**Escherichia coli clinical isolate 1 (wild type): whole-cell proteome at early stationary phase (rows 1–530 of 2123)**

A cystobactamid-susceptible clinical isolate of Escherichia coli was grown in liquid culture to early stationary phase, and whole-cell lysates were profiled by label-free data-independent mass spectrometry. Cystobactamids are natural-product antibacterials that target bacterial type II topoisomerases (DNA gyrase and topoisomerase IV). This strain is the parent from which a resistant derivative was later raised.

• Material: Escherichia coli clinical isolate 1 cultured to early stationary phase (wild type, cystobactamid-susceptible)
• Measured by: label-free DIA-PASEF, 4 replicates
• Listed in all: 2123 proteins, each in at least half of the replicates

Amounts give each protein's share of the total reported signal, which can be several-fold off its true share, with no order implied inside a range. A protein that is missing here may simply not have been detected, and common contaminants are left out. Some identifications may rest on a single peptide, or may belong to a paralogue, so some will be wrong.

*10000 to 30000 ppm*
• adhE (Bifunctional aldehyde-alcohol dehydrogenase AdhE)
• ompA (Outer membrane protein A)
• rpmH (Large ribosomal subunit protein bL34)
• rpsC (Small ribosomal subunit protein uS3)
• rpsR (Small ribosomal subunit protein bS18)

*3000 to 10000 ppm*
• aceE (Pyruvate dehydrogenase E1 component)
• acpP (Acyl carrier protein)
• ahpF (Alkyl hydroperoxide reductase subunit F)
• aspA (Aspartate ammonia-lyase)
• crr (PTS system glucose-specific EIIA component)
• deoC (Deoxyribose-phosphate aldolase)
• deoD (Purine nucleoside phosphorylase DeoD-type)
• dnaK (Chaperone protein DnaK)
• dps (DNA protection during starvation protein)
• dxs (1-deoxy-D-xylulose-5-phosphate synthase)
• efp (Elongation factor P)
• eno (Enolase)
• ettA (Energy-dependent translational throttle protein EttA)
• fabB (3-oxoacyl-[acyl-carrier-protein] synthase 1)
• fabG (3-oxoacyl-[acyl-carrier-protein] reductase FabG)
• ftnA (Bacterial non-heme ferritin)
• fusA (Elongation factor G)
• gadC (Glutamate/gamma-aminobutyrate antiporter)
• gapA (Glyceraldehyde-3-phosphate dehydrogenase A)
• glpK (Glycerol kinase)
• gpmA (2,3-bisphosphoglycerate-dependent phosphoglycerate mutase)
• groEL (Chaperonin GroEL)
• ihfB (Integration host factor subunit beta)
• lpp (Major outer membrane lipoprotein Lpp)
• minE (Cell division topological specificity factor)
• pepT (Peptidase T)
• pflB (Formate acetyltransferase 1)
• pgk (Phosphoglycerate kinase)
• pta (Phosphate acetyltransferase)
• rho (Transcription termination factor Rho)
• rplA (Large ribosomal subunit protein uL1)
• rplB (Large ribosomal subunit protein uL2)
• rplC (Large ribosomal subunit protein uL3)
• rplD (Large ribosomal subunit protein uL4)
• rplF (Large ribosomal subunit protein uL6)
• rplK (Large ribosomal subunit protein uL11)
• rplM (Large ribosomal subunit protein uL13)
• rplN (Large ribosomal subunit protein uL14)
• rplO (Large ribosomal subunit protein uL15)
• rplQ (Large ribosomal subunit protein bL17)
• rplR (Large ribosomal subunit protein uL18)
• rplS (Large ribosomal subunit protein bL19)
• rplV (Large ribosomal subunit protein uL22)
• rplX (Large ribosomal subunit protein uL24)
• rpmB (Large ribosomal subunit protein bL28)
• rpmD (Large ribosomal subunit protein uL30)
• rpmF (Large ribosomal subunit protein bL32)
• rpmG (Large ribosomal subunit protein bL33)
• rpoA (DNA-directed RNA polymerase subunit alpha)
• rpoB (DNA-directed RNA polymerase subunit beta)
• rpoC (DNA-directed RNA polymerase subunit beta')
• rpsB (Small ribosomal subunit protein uS2)
• rpsD (Small ribosomal subunit protein uS4)
• rpsE (Small ribosomal subunit protein uS5)
• rpsG (Small ribosomal subunit protein uS7)
• rpsI (Small ribosomal subunit protein uS9)
• rpsM (Small ribosomal subunit protein uS13)
• rpsQ (Small ribosomal subunit protein uS17)
• sra (Stationary-phase-induced ribosome-associated protein)
• sucD (Succinate--CoA ligase [ADP-forming] subunit alpha)
• talA (Transaldolase A)
• talB (Transaldolase B)
• tktA (Transketolase 1)
• tsf (Elongation factor Ts)
• tufB (Elongation factor Tu 2)
• yfbU (UPF0304 protein YfbU)
• ygaM (Uncharacterized protein YgaM)

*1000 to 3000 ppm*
• accA (Acetyl-coenzyme A carboxylase carboxyl transferase subunit alpha)
• aceF (Dihydrolipoyllysine-residue acetyltransferase component of pyruvate dehydrogenase complex)
• acnA (Aconitate hydratase A)
• acnB (Aconitate hydratase B)
• ahpC (Alkyl hydroperoxide reductase C)
• alaS (Alanine--tRNA ligase)
• aldB (Aldehyde dehydrogenase B)
• arcA (Aerobic respiration control protein ArcA)
• asnA (Aspartate--ammonia ligase)
• aspC (Aspartate aminotransferase)
• aspS (Aspartate--tRNA ligase)
• atpA (ATP synthase subunit alpha)
• atpD (ATP synthase subunit beta)
• atpG (ATP synthase gamma chain)
• atpH (ATP synthase subunit delta)
• cbl (HTH-type transcriptional regulator cbl)
• cbpM (Chaperone modulatory protein CbpM)
• clpB (Chaperone protein ClpB)
• csrA (Carbon storage regulator)
• cydA (Cytochrome bd-I ubiquinol oxidase subunit 1)
• cydB (Cytochrome bd-I ubiquinol oxidase subunit 2)
• dapD (2,3,4,5-tetrahydropyridine-2,6-dicarboxylate N-succinyltransferase)
• def (Peptide deformylase)
• deoB (Phosphopentomutase)
• elaB (Protein ElaB)
• era (GTPase Era)
• fbaA (Fructose-bisphosphate aldolase class 2)
• fbaB (Fructose-bisphosphate aldolase class 1)
• fdoG (Formate dehydrogenase-O major subunit)
• ffh (Signal recognition particle protein)
• frdA (Fumarate reductase flavoprotein subunit)
• frdB (Fumarate reductase iron-sulfur subunit)
• ftsN (Cell division protein FtsN)
• fumA (Fumarate hydratase class I, aerobic)
• gadA (Glutamate decarboxylase alpha)
• gadB (Glutamate decarboxylase beta)
• galK (Galactokinase)
• galU (UTP--glucose-1-phosphate uridylyltransferase)
• gcvT (Aminomethyltransferase)
• glgC (Glucose-1-phosphate adenylyltransferase)
• glnA (Glutamine synthetase)
• glnB (Nitrogen regulatory protein P-II 1)
• glnS (Glutamine--tRNA ligase)
• gltA (Citrate synthase)
• gltX (Glutamate--tRNA ligase)
• gnd (6-phosphogluconate dehydrogenase, decarboxylating)
• grcA (Autonomous glycyl radical cofactor)
• groES (Co-chaperonin GroES)
• grpE (Protein GrpE)
• grxD (Glutaredoxin 4)
• gyrA (DNA gyrase subunit A)
• hemB (Delta-aminolevulinic acid dehydratase)
• hemE (Uroporphyrinogen decarboxylase)
• hflC (Modulator of FtsH protease HflC)
• hslU (ATP-dependent protease ATPase subunit HslU)
• hslV (ATP-dependent protease subunit HslV)
• hyaB (Hydrogenase-1 large chain)
• icd (Isocitrate dehydrogenase [NADP])
• ihfA (Integration host factor subunit alpha)
• infB (Translation initiation factor IF-2)
• infC (Translation initiation factor IF-3)
• kdsA (2-dehydro-3-deoxyphosphooctonate aldolase)
• lipA (Lipoyl synthase)
• lon (Lon protease)
• lptB (Lipopolysaccharide export system ATP-binding protein LptB)
• lpxA (Acyl-[acyl-carrier-protein]--UDP-N-acetylglucosamine O-acyltransferase)
• luxS (S-ribosylhomocysteine lyase)
• lysU (Lysine--tRNA ligase, heat inducible)
• manX (PTS system mannose-specific EIIAB component)
• mdh (Malate dehydrogenase)
• mdtE (Multidrug resistance protein MdtE)
• metK (S-adenosylmethionine synthase)
• mltA (Membrane-bound lytic murein transglycosylase A)
• msrA (Peptide methionine sulfoxide reductase MsrA)
• nagZ (Beta-hexosaminidase)
• ndk (Nucleoside diphosphate kinase)
• nfsB (Oxygen-insensitive NAD(P)H nitroreductase)
• nuoG (NADH-quinone oxidoreductase subunit G)
• ompR (DNA-binding dual transcriptional regulator OmpR)
• osmE (Osmotically-inducible putative lipoprotein OsmE)
• panC (Pantothenate synthetase)
• panD (Aspartate 1-decarboxylase)
• pckA (Phosphoenolpyruvate carboxykinase (ATP))
• pfkA (ATP-dependent 6-phosphofructokinase isozyme 1)
• pheS (Phenylalanine--tRNA ligase alpha subunit)
• poxB (Pyruvate dehydrogenase [ubiquinone])
• ppsA (Phosphoenolpyruvate synthase)
• proP (Proline/betaine transporter)
• prs (Ribose-phosphate pyrophosphokinase)
• psiF (Phosphate starvation-inducible protein PsiF)
• ptsI (Phosphoenolpyruvate-protein phosphotransferase)
• purA (Adenylosuccinate synthetase)
• purC (Phosphoribosylaminoimidazole-succinocarboxamide synthase)
• pykF (Pyruvate kinase I)
• pyrH (Uridylate kinase)
• rlmB (23S rRNA (guanosine-2'-O-)-methyltransferase RlmB)
• rmf (Ribosome modulation factor)
• rplE (Large ribosomal subunit protein uL5)
• rplI (Large ribosomal subunit protein bL9)
• rplJ (Large ribosomal subunit protein uL10)
• rplL (Large ribosomal subunit protein bL12)
• rplP (Large ribosomal subunit protein uL16)
• rplT (Large ribosomal subunit protein bL20)
• rplU (Large ribosomal subunit protein bL21)
• rplW (Large ribosomal subunit protein uL23)
• rplY (Large ribosomal subunit protein bL25)
• rpmC (Large ribosomal subunit protein uL29)
• rpmE (Large ribosomal subunit protein bL31)
• rpoD (RNA polymerase sigma factor RpoD)
• rpsF (Small ribosomal subunit protein bS6)
• rpsH (Small ribosomal subunit protein uS8)
• rpsJ (Small ribosomal subunit protein uS10)
• rpsK (Small ribosomal subunit protein uS11)
• rpsN (Small ribosomal subunit protein uS14)
• rpsO (Small ribosomal subunit protein uS15)
• rpsP (Small ribosomal subunit protein bS16)
• rpsT (Small ribosomal subunit protein bS20)
• rpsU (Small ribosomal subunit protein bS21)
• sdhA (Succinate dehydrogenase flavoprotein subunit)
• serS (Serine--tRNA ligase)
• skp (Chaperone protein Skp)
• slp (Outer membrane protein Slp)
• speA (Biosynthetic arginine decarboxylase)
• spy (Periplasmic chaperone Spy)
• srmB (ATP-dependent RNA helicase SrmB)
• sucA (2-oxoglutarate dehydrogenase E1 component)
• sucB (Dihydrolipoyllysine-residue succinyltransferase component of 2-oxoglutarate dehydrogenase complex)
• sucC (Succinate--CoA ligase [ADP-forming] subunit beta)
• sufC (Probable ATP-dependent transporter SufC)
• thrA (Bifunctional aspartokinase/homoserine dehydrogenase 1)
• thrC (Threonine synthase)
• tig (Trigger factor)
• tktB (Transketolase 2)
• tnaA (Tryptophanase)
• tolC (Outer membrane protein TolC)
• topA (DNA topoisomerase 1)
• tpiA (Triosephosphate isomerase)
• trhP (tRNA hydroxylation protein P)
• trxB (Thioredoxin reductase)
• tyrS (Tyrosine--tRNA ligase)
• ubiK (Ubiquinone biosynthesis accessory factor UbiK)
• uspA (Universal stress protein A)
• uspG (Universal stress protein UP12)
• wrbA (NAD(P)H dehydrogenase (quinone))
• ybjP (Uncharacterized lipoprotein YbjP)
• ycaN (Uncharacterized HTH-type transcriptional regulator YcaN)
• ydfG (NADP-dependent 3-hydroxy acid dehydrogenase YdfG)
• ydjA (Putative NAD(P)H nitroreductase YdjA)
• yebC (Probable transcriptional regulatory protein YebC)
• yeiP (Elongation factor P-like protein)
• yfcD (Uncharacterized Nudix hydrolase YfcD)
• yggE (Uncharacterized protein YggE)
• yhfA (Protein YhfA)
• yjbJ (UPF0337 protein YjbJ)
• ynfD (Uncharacterized protein YnfD)
• yqjD (Uncharacterized protein YqjD)

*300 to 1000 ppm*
• accB (Biotin carboxyl carrier protein of acetyl-CoA carboxylase)
• accC (Biotin carboxylase)
• accD (Acetyl-coenzyme A carboxylase carboxyl transferase subunit beta)
• aceA (Isocitrate lyase)
• acrA (Multidrug efflux pump subunit AcrA)
• acs (Acetyl-coenzyme A synthetase)
• acuI (Probable acrylyl-CoA reductase AcuI)
• adhP (Alcohol dehydrogenase, propanol-preferring)
• alaC (Glutamate-pyruvate aminotransferase AlaC)
• amn (AMP nucleosidase)
• appC (Cytochrome bd-II ubiquinol oxidase subunit 1)
• argG (Argininosuccinate synthase)
• argR (Arginine repressor)
• asnB (Asparagine synthetase B [glutamine-hydrolyzing])
• asnS (Asparagine--tRNA ligase)
• atpF (ATP synthase subunit b)
• bamD (Outer membrane protein assembly factor BamD)
• bcp (Peroxiredoxin Bcp)
• bepA (Beta-barrel assembly-enhancing protease)
• bglA (6-phospho-beta-glucosidase BglA)
• bipA (Large ribosomal subunit assembly factor BipA)
• btuE (Thioredoxin/glutathione peroxidase BtuE)
• cadA (Inducible lysine decarboxylase)
• carB (Carbamoyl phosphate synthase large chain)
• cdd (Cytidine deaminase)
• chrR (Quinone reductase)
• clpX (ATP-dependent Clp protease ATP-binding subunit ClpX)
• coaBC (Coenzyme A biosynthesis bifunctional protein CoaBC)
• coaD (Phosphopantetheine adenylyltransferase)
• copA (Copper-exporting P-type ATPase)
• corC (Magnesium and cobalt efflux protein CorC)
• cra (Catabolite repressor/activator)
• cyoA (Cytochrome bo(3) ubiquinol oxidase subunit 2)
• cysB (HTH-type transcriptional regulator CysB)
• cysK (Cysteine synthase A)
• cysQ (3'(2'),5'-bisphosphate nucleotidase CysQ)
• cysS (Cysteine--tRNA ligase)
• dadA (D-amino acid dehydrogenase)
• dapA (4-hydroxy-tetrahydrodipicolinate synthase)
• dapB (4-hydroxy-tetrahydrodipicolinate reductase)
• darP (Dual-action ribosomal maturation protein DarP)
• dcp (Dipeptidyl carboxypeptidase)
• der (GTPase Der)
• dksA (RNA polymerase-binding transcription factor DksA)
• dnaN (Beta sliding clamp)
• dosP (Oxygen sensor protein DosP)
• dsdA (D-serine dehydratase)
• engB (Probable GTP-binding protein EngB)
• erfK (Probable L,D-transpeptidase ErfK/SrfK)
• fabD (Malonyl CoA-acyl carrier protein transacylase)
• fabI (Enoyl-[acyl-carrier-protein] reductase [NADH] FabI)
• fdhE (Protein FdhE)
• fdoH (Formate dehydrogenase-O iron-sulfur subunit)
• fimA (Type-1 fimbrial protein, A chain)
• fldA (Flavodoxin 1)
• fliD (Flagellar hook-associated protein 2)
• folA (Dihydrofolate reductase)
• folE (GTP cyclohydrolase 1)
• frdC (Fumarate reductase subunit C)
• frdD (Fumarate reductase subunit D)
• frmA (S-(hydroxymethyl)glutathione dehydrogenase)
• frr (Ribosome-recycling factor)
• frsA (Esterase FrsA)
• fruA (PTS system fructose-specific EIIB'BC component)
• ftsH (ATP-dependent zinc metalloprotease FtsH)
• ftsK (DNA translocase FtsK)
• fur (Ferric uptake regulation protein)
• gabD (Succinate-semialdehyde dehydrogenase [NADP(+)] GabD)
• gabT (4-aminobutyrate aminotransferase GabT)
• galM (Aldose 1-epimerase)
• gcvP (Glycine dehydrogenase (decarboxylating))
• ghrB (Glyoxylate/hydroxypyruvate reductase B)
• glaH (Glutarate 2-hydroxylase)
• glmM (Phosphoglucosamine mutase)
• glmS (Glutamine--fructose-6-phosphate aminotransferase [isomerizing])
• glmU (Bifunctional protein GlmU)
• glpD (Aerobic glycerol-3-phosphate dehydrogenase)
• glpQ (Glycerophosphodiester phosphodiesterase, periplasmic)
• glsA1 (Glutaminase 1)
• glyQ (Glycine--tRNA ligase alpha subunit)
• glyS (Glycine--tRNA ligase beta subunit)
• gmhA (Phosphoheptose isomerase)
• gor (Glutathione reductase)
• gpt (Xanthine-guanine phosphoribosyltransferase)
• grxB (Glutaredoxin 2)
• gsiD (Glutathione transport system permease protein GsiD)
• gstB (Glutathione S-transferase GstB)
• guaB (Inosine-5'-monophosphate dehydrogenase)
• guaC (GMP reductase)
• gutQ (Arabinose 5-phosphate isomerase GutQ)
• gyrB (DNA gyrase subunit B)
• hcxB (Hydroxycarboxylate dehydrogenase B)
• hdeB (Acid stress chaperone HdeB)
• hemG (Protoporphyrinogen IX dehydrogenase [quinone])
• hemL (Glutamate-1-semialdehyde 2,1-aminomutase)
• hemY (Protein HemY)
• hflK (Modulator of FtsH protease HflK)
• hflX (GTPase HflX)
• hns (DNA-binding protein H-NS)
• htpG (Chaperone protein HtpG)
• hupB (DNA-binding protein HU-beta)
• hyaA (Hydrogenase-1 small chain)
• hyaE (Hydrogenase-1 operon protein HyaE)
• hypB (Hydrogenase maturation factor HypB)
• ileS (Isoleucine--tRNA ligase)
• ilvA (L-threonine dehydratase biosynthetic IlvA)
• ilvC (Ketol-acid reductoisomerase (NADP(+)))
• insL1/insL2/insL3 (Putative transposase InsL for insertion sequence element IS186A)
• iscS (Cysteine desulfurase IscS)
• ispG (4-hydroxy-3-methylbut-2-en-1-yl diphosphate synthase (flavodoxin))
• ispU (Ditrans,polycis-undecaprenyl-diphosphate synthase ((2E,6E)-farnesyl-diphosphate specific))
• katG (Catalase-peroxidase)
• kbl (2-amino-3-ketobutyrate coenzyme A ligase)
• kdsB (3-deoxy-manno-octulosonate cytidylyltransferase)
• kdsD (Arabinose 5-phosphate isomerase KdsD)
• ldhA (D-lactate dehydrogenase)
• lepA (Elongation factor 4)
• leuS (Leucine--tRNA ligase)
• ligA (DNA ligase)
• lipB (Octanoyltransferase)
• livJ (Leu/Ile/Val-binding protein)
• lpdA (Dihydrolipoyl dehydrogenase)
• lpoB (Penicillin-binding protein activator LpoB)
• lptE (LPS-assembly lipoprotein LptE)
• lpxD (UDP-3-O-(3-hydroxymyristoyl)glucosamine N-acyltransferase)
• lpxM (Lipid A biosynthesis myristoyltransferase)
• lrp (Leucine-responsive regulatory protein)
• ltaE (Low specificity L-threonine aldolase)
• maeB (NADP-dependent malic enzyme)
• malP (Maltodextrin phosphorylase)
• malQ (4-alpha-glucanotransferase)
• manY (PTS system mannose-specific EIIC component)
• manZ (PTS system mannose-specific EIID component)
• maoP (Macrodomain Ori protein)
• mdoD (Glucans biosynthesis protein D)
• mdoG (Glucans biosynthesis protein G)
• mdtF (Multidrug resistance protein MdtF)
• menB (1,4-dihydroxy-2-naphthoyl-CoA synthase)
• metQ (D-methionine-binding lipoprotein MetQ)
• miaB (tRNA-2-methylthio-N(6)-dimethylallyladenosine synthase)
• modF (ABC transporter ATP-binding protein ModF)
• mrcB (Penicillin-binding protein 1B)
• mreB (Cell shape-determining protein MreB)
• mrp (Iron-sulfur cluster carrier protein)
• mukB (Chromosome partition protein MukB)
• murC (UDP-N-acetylmuramate--L-alanine ligase)
• nadE (NH(3)-dependent NAD(+) synthetase)
• nagB (Glucosamine-6-phosphate deaminase)
• nagC (DNA-binding transcriptional dual regulator NagC)
• narG (Respiratory nitrate reductase 1 alpha chain)
• narZ (Respiratory nitrate reductase 2 alpha chain)
• ndh (Type II NADH:quinone oxidoreductase)
• nfo (Endonuclease 4)
• nfuA (Fe/S biogenesis protein NfuA)
• nrdA (Ribonucleoside-diphosphate reductase 1 subunit alpha)
• nrdB (Ribonucleoside-diphosphate reductase 1 subunit beta)
• nrdD (Anaerobic ribonucleoside-triphosphate reductase)
• nsrR (HTH-type transcriptional repressor NsrR)
• nuoA (NADH-quinone oxidoreductase subunit A)
• nuoC (NADH-quinone oxidoreductase subunit C/D)
• nuoF (NADH-quinone oxidoreductase subunit F)
• nusA (Transcription termination/antitermination protein NusA)
• obgE (GTPase ObgE/CgtA)
• ompC (Outer membrane porin C)
• ompX (Outer membrane protein X)
• oppA (Periplasmic oligopeptide-binding protein OppA)
• osmY (Osmotically-inducible protein Y)
• oxyR (DNA-binding transcriptional dual regulator OxyR)
• parC (DNA topoisomerase 4 subunit A)
• pdxK (Pyridoxine/pyridoxal/pyridoxamine kinase)
• pepA (Cytosol aminopeptidase)
• pepD (Cytosol non-specific dipeptidase)
• pepP (Xaa-Pro aminopeptidase)
• pgi (Glucose-6-phosphate isomerase)
• pgl (6-phosphogluconolactonase)
• pgm (Phosphoglucomutase)
• pheT (Phenylalanine--tRNA ligase beta subunit)
• phoP (Transcriptional regulatory protein PhoP)
• pliG (Inhibitor of g-type lysozyme)
• pmbA (Metalloprotease PmbA)
• pnp (Polyribonucleotide nucleotidyltransferase)
• polA (DNA polymerase I)
• ppnN (Pyrimidine/purine nucleotide 5'-monophosphate nucleosidase)
• ppnP (Pyrimidine/purine nucleoside phosphorylase)
• pqiA (Intermembrane transport protein PqiA)
• prfC (Peptide chain release factor RF3)
• prlC (Oligopeptidase A)
• proS (Proline--tRNA ligase)
• proXp-y (Multifunctional Ser/Thr-tRNA deacylase ProXp-y)
• pstB (Phosphate import ATP-binding protein PstB)
• purB (Adenylosuccinate lyase)
• putA (Bifunctional protein PutA)
• pykA (Pyruvate kinase II)
• pyrF (Orotidine 5'-phosphate decarboxylase)
• qorA (Quinone oxidoreductase 1)
• raiA (Ribosome-associated inhibitor A)
• recA (Protein RecA)
• relA (GTP pyrophosphokinase)
• rep (ATP-dependent DNA helicase Rep)
• ribA (GTP cyclohydrolase-2)
• ribC (Riboflavin synthase)
• ribD (Riboflavin biosynthesis protein RibD)
• ribE (6,7-dimethyl-8-ribityllumazine synthase)
• ridA (2-iminobutanoate/2-iminopropanoate deaminase)
• rihA (Pyrimidine-specific ribonucleoside hydrolase RihA)
• rlmI (Ribosomal RNA large subunit methyltransferase I)
• rluD (Ribosomal large subunit pseudouridine synthase D)
• rne (Ribonuclease E)
• rnr (Ribonuclease R)
• rodZ (Cytoskeleton protein RodZ)
• rpiA (Ribose-5-phosphate isomerase A)
• rpsA (Small ribosomal subunit protein bS1)
• rpsL (Small ribosomal subunit protein uS12)
• rpsS (Small ribosomal subunit protein uS19)
• rraA (Regulator of ribonuclease activity A)
• rsfS (Ribosomal silencing factor RsfS)
• rsuA (Ribosomal small subunit pseudouridine synthase A)
• sdaA (L-serine dehydratase 1)
• sdaB (L-serine dehydratase 2)
• sdhB (Succinate dehydrogenase iron-sulfur subunit)
• sdhD (Succinate dehydrogenase hydrophobic membrane anchor subunit)
• sdhE (FAD assembly factor SdhE)
• secD (Protein translocase subunit SecD)
• secY (Protein translocase subunit SecY)
• seqA (Negative modulator of initiation of replication)
• slyA (Transcriptional regulator SlyA)
• slyB (Outer membrane lipoprotein SlyB)
• speB (Agmatinase)
• speE (Polyamine aminopropyltransferase)
• srlB (PTS system glucitol/sorbitol-specific EIIA component)
• sspA (Stringent starvation protein A)
• sspB (Stringent starvation protein B)
• stpA (DNA-binding protein StpA)
• suhB (Nus factor SuhB)
• tas (Protein tas)
• tdcE (PFL-like enzyme TdcE)
• tdcG (L-serine dehydratase TdcG)
• tdh (L-threonine 3-dehydrogenase)
• tgt (Queuine tRNA-ribosyltransferase)
• thrB (Homoserine kinase)
• thrS (Threonine--tRNA ligase)
• tmaR (Pole-localizer protein TmaR)
• tpx (Thiol peroxidase)
• trmB (tRNA (guanine-N(7)-)-methyltransferase)
• trpS (Tryptophan--tRNA ligase)
• truB (tRNA pseudouridine synthase B)
• trxA (Thioredoxin 1)
• ubiC (Chorismate pyruvate-lyase)
• udk (Uridine kinase)
• udp (Uridine phosphorylase)
• upp (Uracil phosphoribosyltransferase)
• uspD (Universal stress protein D)
• uspE (Universal stress protein E)
• uvrA (UvrABC system protein A)
• uvrB (UvrABC system protein B)
• uxuB (D-mannonate oxidoreductase)
• valS (Valine--tRNA ligase)
• wzzE (ECA polysaccharide chain length modulation protein)
• yagU (Inner membrane protein YagU)
• yajC (Sec translocon accessory complex subunit YajC)
• yajQ (Nucleotide-binding protein YajQ)
• ybaL (Putative cation/proton antiporter YbaL)
• ybeZ (PhoH-like protein)
• ybfF (Esterase YbfF)
• ybhG (UPF0194 membrane protein YbhG)
• ybiB (Uncharacterized protein YbiB)
• ycbJ (Uncharacterized protein YcbJ)
• yccJ (Uncharacterized protein YccJ)
• yccU (Uncharacterized protein YccU)
• yceH (UPF0502 protein YceH)
• ycfP (UPF0227 protein YcfP)
• yciI (Protein YciI)
• yciO (Uncharacterized protein YciO)
• ycjY (Uncharacterized protein YcjY)
• ydfZ (Putative selenoprotein YdfZ)
• ydgH (Protein YdgH)
• ydhF (Oxidoreductase YdhF)
• ydiO (Probable acyl-CoA dehydrogenase YdiO)
• yeaD (Putative glucose-6-phosphate 1-epimerase)
• yeaG (Serine/threonine kinase YeaG)
• yehP (Uncharacterized protein YehP)
• yejL (UPF0352 protein YejL)
• yghA (Uncharacterized oxidoreductase YghA)
• ygiN (Probable quinol monooxygenase YgiN)
• yhbW (Luciferase-like monooxygenase)
• yhfG (Uncharacterized protein YhfG)
• yhgF (Protein YhgF)
• yhhA (Uncharacterized protein YhhA)
• yhhW (Quercetin 2,3-dioxygenase)
• yhhX (Uncharacterized oxidoreductase YhhX)
• yhjG (AsmA family protein YhjG)
• yhjJ (Protein YhjJ)
• yibD (Uncharacterized glycosyltransferase YibD)
• yibL (Uncharacterized protein YibL)
• yicC (Endoribonuclease YicC)
• yiiM (Protein YiiM)
• ymgG (UPF0757 protein YmgG)
• ynhG (Probable L,D-transpeptidase YnhG)
• yqhD (NADPH-dependent aldehyde reductase YqhD)
• ytfJ (Uncharacterized protein YtfJ)
• zapG (Z-ring associated protein G)
• zwf (Glucose-6-phosphate 1-dehydrogenase)

Ribosomal proteins, outer membrane protein OmpA, elongation factor Tu and glycolytic enzymes such as enolase and GAPDH dominate the top of the list, as expected for a bacterial lysate. Stationary-phase proteins such as Dps and the ribosome-associated protein Sra rank highly, as do the fermentative enzymes AdhE and PflB, which fits cells at the end of growth in a dense culture.